Title: TEKT3 Tektin-3, Homo sapiens

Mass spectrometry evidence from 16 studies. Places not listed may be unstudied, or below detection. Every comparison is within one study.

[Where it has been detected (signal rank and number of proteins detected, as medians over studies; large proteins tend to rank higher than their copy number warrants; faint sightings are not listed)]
  sperm | #110 of 2600 (9 studies, middle half 87 to 120)
  bronchoalveolar lavage fluid | #590 of 4600 (1 study)
  small airway | #530 of 2600 (1 study)
  honeycomb cyst airway | #970 of 3500 (1 study)
  nasal epithelium ALI culture (Homo sapiens with Severe acute respiratory syndrome coronavirus 2) | #1400 of 4300 (1 study)
  nasal epithelium ALI culture | #1400 of 4300 (1 study)
  air-liquid interface bronchial epithelial cultures (Homo sapiens with Rhinovirus C) | #990 of 1900 (1 study)
  lung airway cells | #880 of 1500 (1 study)
  semen | #1000 of 1800 (1 study)
  HUVEC | #3300 of 6500 (1 study)

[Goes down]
  p53 signature vs FOXJ1-negative epithelium — laser-microdissected epithelial cells from human fallopian tube lesions and high-grade serous carcinoma — quantified only in FOXJ1 negative (n=5)
  invasive carcinoma vs FOXJ1-negative epithelium — laser-microdissected epithelial cells from human fallopian tube lesions and high-grade serous carcinoma — 2.7-fold (n=6)

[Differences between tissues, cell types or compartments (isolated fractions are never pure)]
  FOXJ1-positive vs FOXJ1-negative epithelium — laser-microdissected epithelial cells from human fallopian tube lesions and high-grade serous carcinoma — 2.3-fold higher (n=25)